# taco-1 (Translational Activator of Cytochrome c Oxidase), Caenorhabditis elegans

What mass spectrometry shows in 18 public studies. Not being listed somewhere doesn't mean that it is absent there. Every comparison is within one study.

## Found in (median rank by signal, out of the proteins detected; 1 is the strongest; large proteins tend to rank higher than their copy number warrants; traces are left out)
young adult	no. 1200 of 5200 (2 studies, 790 to 1600)
whole animal	no. 1400 of 5000 (3 studies, 960 to 2300)
larva	no. 1300 of 3300 (1 study)
whole body	no. 1700 of 5100 (4 studies, 1200 to 2000)
dauer larva	no. 1400 of 3100 (1 study)
whole organism	no. 1600 of 4100 (6 studies, 1400 to 2000)
intestine	no. 1500 of 2100 (1 study)
gonad	no. 1600 of 2500 (1 study)

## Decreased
day 6 vs day 0, wild type — insoluble protein aggregates from Caenorhabditis elegans — 1.9x (n=3)